hslU (ATP-dependent protease ATPase subunit HslU) in Helicobacter pylori

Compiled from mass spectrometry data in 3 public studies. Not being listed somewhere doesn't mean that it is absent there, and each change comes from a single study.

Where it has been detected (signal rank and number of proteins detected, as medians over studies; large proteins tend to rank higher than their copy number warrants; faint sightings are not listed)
cultured cells | rank 270 of 1100 (3 studies, 220 to 350)

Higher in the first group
trypsin shaving vs no trypsin, 10 min, unfixed cells, in shaving supernatant of live Helicobacter pylori strain J99 cells: 2.6× (n=4)
trypsin shaving vs no trypsin, 20 min, unfixed cells, in shaving supernatant of live Helicobacter pylori strain J99 cells: 2.8× (n=4)
trypsin shaving vs no trypsin, 30 min, unfixed cells, in shaving supernatant of live Helicobacter pylori strain J99 cells: 3.2× (n=4)
trypsin shaving vs no trypsin, 30 min, PFA-fixed cells, in shaving supernatant of live Helicobacter pylori strain J99 cells: 1.8× (n=4)